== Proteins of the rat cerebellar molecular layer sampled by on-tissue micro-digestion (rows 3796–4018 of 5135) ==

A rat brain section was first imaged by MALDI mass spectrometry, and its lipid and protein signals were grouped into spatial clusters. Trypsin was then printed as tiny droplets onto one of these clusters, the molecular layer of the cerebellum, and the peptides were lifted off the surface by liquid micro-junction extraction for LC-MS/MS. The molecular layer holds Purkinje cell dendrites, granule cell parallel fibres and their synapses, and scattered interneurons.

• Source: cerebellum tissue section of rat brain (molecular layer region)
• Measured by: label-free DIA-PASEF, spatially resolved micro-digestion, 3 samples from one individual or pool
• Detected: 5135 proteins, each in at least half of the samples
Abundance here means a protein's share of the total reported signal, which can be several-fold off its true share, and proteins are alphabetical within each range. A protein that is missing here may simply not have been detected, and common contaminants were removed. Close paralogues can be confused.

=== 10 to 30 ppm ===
gene	description
Aars2	Alanine--tRNA ligase, mitochondrial
Acad8	Isobutyryl-CoA dehydrogenase, mitochondrial
Acadsb	Short/branched chain specific acyl-CoA dehydrogenase, mitochondrial
Adcy8	Adenylate cyclase type 8
Adcyap1r1	Pituitary adenylate cyclase-activating polypeptide type I receptor
Adgrg6	Adhesion G-protein coupled receptor G6
Adnp	Activity-dependent neuroprotector homeobox protein
Agtpbp1	Cytosolic carboxypeptidase 1
Aldh1a2	Retinal dehydrogenase 2
Ano10	Anoctamin
Apoa2	Apolipoprotein A-II
Apoh	Beta-2-glycoprotein 1
Arb2a	ARB2 cotranscriptional regulator A
Arhgef9	Rho guanine nucleotide exchange factor 9
Arid1a	AT-rich interaction domain 1A
Arih2	E3 ubiquitin-protein ligase ARIH2
Arl1	ADP-ribosylation factor-like protein 1
Arpc1b	Actin-related protein 2/3 complex subunit 1B
Arvcf	Splicing regulator ARVCF
Atg2a	Autophagy related 2A
Atg4b	Cysteine protease ATG4B
Atp2c1	Calcium-transporting ATPase type 2C member 1
Atp8a2	Phospholipid-transporting ATPase
Aven	Apoptosis and caspase activation inhibitor
Bcs1l	Mitochondrial chaperone BCS1
Begain	Brain-enriched guanylate kinase-associated protein
C3h9orf78	Similar to human chromosome 9 open reading frame 78
Cacna1b	Voltage-dependent N-type calcium channel subunit alpha-1B
Cbr4	3-oxoacyl-[acyl-carrier-protein] reductase
Cd48	CD48 antigen
Cdc73	Parafibromin
Cdh18	Cadherin 18
Cdk11b	Cyclin-dependent kinase 11B
Clcc1	Chloride channel CLIC-like protein 1
Cnnm3	Metal transporter
Cnot10	CCR4-NOT transcription complex subunit 10
Cnst	Consortin, connexin sorting protein
Cog2	Conserved oligomeric Golgi complex subunit 2
Cog3	Conserved oligomeric Golgi complex subunit 3
Col14a1	Collagen alpha-1(XIV) chain
Cox19	Cytochrome c oxidase assembly protein COX19
Cracd	Capping protein inhibiting regulator of actin dynamics
Csnk1g2	Casein kinase I isoform gamma-2
Csrp2	Cysteine and glycine-rich protein 2
Ctsb	Cathepsin B
Cwf19l1	CWF19-like protein 1
Dapk3	Death-associated protein kinase 3
Dcaf8	DDB1- and CUL4-associated factor 8
Dctn6	Dynactin subunit 6
Dcun1d2	DCN1-like protein
Dennd5a	DENN domain-containing protein 5A
Dglucy	D-glutamate cyclase
Dhcr7	7-dehydrocholesterol reductase
Dhx36	ATP-dependent DNA/RNA helicase DHX36
Dmac2l	ATP synthase subunit s, mitochondrial
Dnajc13	DnaJ heat shock protein family (Hsp40) member C13
Dock10	Dedicator of cytokinesis 10
Dtx3	E3 ubiquitin-protein ligase
Dus3l	tRNA-dihydrouridine(47) synthase [NAD(P)(+)]-like
Ears2	Nondiscriminating glutamyl-tRNA synthetase EARS2, mitochondrial
Ebag9	Receptor-binding cancer antigen expressed on SiSo cells
Eif2b2	Translation initiation factor eIF2B subunit beta
Eif3m	Eukaryotic translation initiation factor 3, subunit M
Eif4enif1	Eukaryotic translation initiation factor 4E nuclear import factor 1
ENSRNOG00000063707	Ig-like domain-containing protein
ENSRNOG00000065048	
F8a1	40-kDa huntingtin-associated protein
Fa2h	Fatty acid 2-hydroxylase
Fads1	Acyl-CoA (8-3)-desaturase
Fam171a1	Family with sequence similarity 171, member A1
Foxo3	Forkhead box O3a (Predicted)
Fsd1l	Fibronectin type III and SPRY domain containing 1-like
Fv1	Friend virus susceptibility 1
Gab1	Growth factor receptor bound protein 2-associated protein 1 (Predicted), isoform CRA_a
Gabra2	Gamma-aminobutyric acid receptor subunit alpha-2
Galt	Galactose-1-phosphate uridylyltransferase
Garem1	GRB2-associated and regulator of MAPK1
Ggps1	Geranylgeranyl pyrophosphate synthase
Gjb1	Gap junction beta-1 protein
Gmpr2	GMP reductase
Gnb4	Guanine nucleotide-binding protein subunit beta-4
Grk5	G protein-coupled receptor kinase 5
Gstm6	Glutathione S-transferase
Gtf2f1	General transcription factor IIF subunit 1
Hecw2	HECT-type E3 ubiquitin transferase
Hexa	Beta-hexosaminidase subunit alpha
Hikeshi	Protein Hikeshi
Hspa2	Heat shock-related 70 kDa protein 2
Igsf9b	Protein turtle homolog B
Iqgap1	IQ motif containing GTPase activating protein 1
Itfg1	T-cell immunomodulatory protein
Kcnd3	A-type voltage-gated potassium channel KCND3
Kidins220	Kinase D-interacting substrate of 220 kDa
Ksr1	Kinase suppressor of ras 1
L3hypdh	trans-L-3-hydroxyproline dehydratase
Lmf2	Lipase maturation factor 2
Lmo7	LIM domain 7
Lmtk2	non-specific serine/threonine protein kinase
Lmtk3	non-specific serine/threonine protein kinase
Lrrc8d	Volume-regulated anion channel subunit LRRC8D
Lsm4	LSM4 homolog, U6 small nuclear RNA and mRNA degradation associated
Luc7l3	Luc7-like protein
Lum	Lumican
Map9	Microtubule-associated protein 9
Mapk14	Mitogen-activated protein kinase 14
Marcksl1	MARCKS-related protein
Mark3	MAP/microtubule affinity-regulating kinase 3
Mctp1	Multiple C2 and transmembrane domain-containing protein 1
Mdga2	MAM domain-containing glycosylphosphatidylinositol anchor protein 2
Meak7	MTOR-associated protein MEAK7
Mettl3	mRNA m(6)A methyltransferase
Mfn1	Mitofusin-1
Miga1	Mitoguardin 1
Mmab	Metabolism of cobalamin associated B
Mpdz	Multiple PDZ domain protein
Mrpl15	Mitochondrial ribosomal protein L15
Mrpl24	Large ribosomal subunit protein uL24m
Mrpl58	Large ribosomal subunit protein mL62
Mrps22	RCG25895
Mrps7	Small ribosomal subunit protein uS7m
Myo9b	Unconventional myosin-IXb
Naa30	N-alpha-acetyltransferase 30
Nab2	Ngfi-A binding protein 2
Nav1	Neuron navigator 1
Ndufaf1	Complex I intermediate-associated protein 30, mitochondrial
Nhsl2	NHS-like 2
Nrbp1	Nuclear receptor-binding protein
Ntan1	RCG49780, isoform CRA_b
Ntrk2	BDNF/NT-3 growth factors receptor
Nudt16l1	Tudor-interacting repair regulator protein
Nup107	Nuclear pore complex protein Nup107
Nxn	Nucleoredoxin
Oscp1	Protein OSCP1
Pak5	Serine/threonine-protein kinase PAK 5
Panx2	Pannexin-2
Papola	Poly(A) polymerase
Pde10a	cAMP and cAMP-inhibited cGMP 3',5'-cyclic phosphodiesterase 10A
Pde1c	Dual specificity calcium/calmodulin-dependent 3',5'-cyclic nucleotide phosphodiesterase 1C
Pde2a	cGMP-dependent 3',5'-cyclic phosphodiesterase
Pds5a	Sister chromatid cohesion protein PDS5 homolog A
Pelo	Protein pelota homolog
Pex1	Peroxisomal ATPase PEX1
Pgs1	CDP-diacylglycerol--glycerol-3-phosphate 3-phosphatidyltransferase
Phactr4	Phosphatase and actin regulator 4
Phf2	GRC5
Phkg2	Phosphorylase b kinase gamma catalytic chain, liver/testis isoform
Phykpl	5-phosphohydroxy-L-lysine phospho-lyase
Pi4kb	Phosphatidylinositol 4-kinase beta
Pip5k1a	Phosphatidylinositol 4-phosphate 5-kinase type-1 alpha
Pla2g6	85/88 kDa calcium-independent phospholipase A2
Plxna1	Plexin-A1
Ppm1l	Protein phosphatase 1L
Ppp1r1a	Protein phosphatase 1 regulatory subunit 1A
Ppt1	Palmitoyl-protein thioesterase 1
Prkab2	5'-AMP-activated protein kinase subunit beta-2
Prpf31	U4/U6 small nuclear ribonucleoprotein Prp31
Prrc2b	Proline-rich coiled-coil 2B
Psmb10	Proteasome subunit beta type-10
Psme3ip1	NEFA-interacting nuclear protein NIP30
Ptpn1	Tyrosine-protein phosphatase non-receptor type 1
Pxn	Paxillin
Rab27b	Ras-related protein Rab-27B
Rab35	Ras-related protein Rab-35
Rab8a	Ras-related protein Rab-8A
Rab8b	Ras-related protein Rab-8B
Rabgap1l	RAB GTPase activating protein 1-like
Ralyl	RALY RNA binding protein-like
Rap2b	Ras-related protein Rap-2b
Rasal2	RAS protein activator like 2
Rb1cc1	RB1-inducible coiled-coil protein 1
Rbm15	RNA-binding protein 15
Rbm6	RNA binding motif protein 6
RGD1311331_predicted	HCLS1-binding protein 3
Rgs7bp	Regulator of G-protein signaling 7-binding protein
Rif1	Replication timing regulatory factor 1
Ripor1	Rho family-interacting cell polarization regulator 1
Rpl29	Large ribosomal subunit protein eL29
Rps6ka2	non-specific serine/threonine protein kinase
Samhd1	Deoxynucleoside triphosphate triphosphohydrolase SAMHD1
Sat2	Spermidine/spermine N1-acetyltransferase family member 2
Scaf8	SR-related and CTD-associated factor 8
Scrn2	Secernin-2
Sec14l1	SEC14-like protein 1
Sel1l	Protein sel-1 homolog 1
Serping1	Plasma protease C1 inhibitor
Slc39a7	Zinc transporter SLC39A7
Slc43a2	Large neutral amino acids transporter small subunit 4
Slc4a1ap	Solute carrier family 4 member 1 adaptor protein
Slitrk1	SLIT and NTRK-like family, member 1 (Predicted)
Snrnp27	U4/U6.U5 small nuclear ribonucleoprotein 27 kDa protein
Spag7	Sperm-associated antigen 7
Spg7	Mitochondrial inner membrane m-AAA protease component paraplegin
Spock1	Sparc/osteonectin, cwcv and kazal like domains proteoglycan 1
Sqstm1	Sequestosome-1
Stau1	Double-stranded RNA-binding protein Staufen homolog 1
Stx5	Syntaxin-5
Sugp1	SURP and G-patch domain-containing protein 1
Tars3	threonine--tRNA ligase
Tbl2	Transducin beta-like protein 2
Tenm1	Teneurin-1
Timm21	Mitochondrial import inner membrane translocase subunit Tim21
Tma7	
Tmcc1	Transmembrane and coiled-coil domain family 1
Tmed5	Transmembrane emp24 domain-containing protein 5
Tmem106b	Transmembrane protein 106B
Tmem43	Transmembrane protein 43
Trmt10c	tRNA methyltransferase 10 homolog C
Trmu	Mitochondrial tRNA-specific 2-thiouridylase 1
Txn	Thioredoxin
Txndc15	Thioredoxin domain-containing protein 15
Txnl4b	Thioredoxin-like protein
Ube3b	Ubiquitin-protein ligase E3B
Ufsp2	Ufm1-specific protease 2
Uqcc1	
Usp4	Ubiquitin carboxyl-terminal hydrolase 4
Vav3	Vav guanine nucleotide exchange factor 3
Washc4	WASH complex subunit 4
Wwox	WW domain-containing oxidoreductase
Xrcc4	DNA repair protein XRCC4
Ybx3	Y-box-binding protein 3
Ythdc2	3'-5' RNA helicase YTHDC2
Zmat2	Zinc finger, matrin type 2
Zzef1	Zinc finger ZZ-type and EF-hand domain containing 1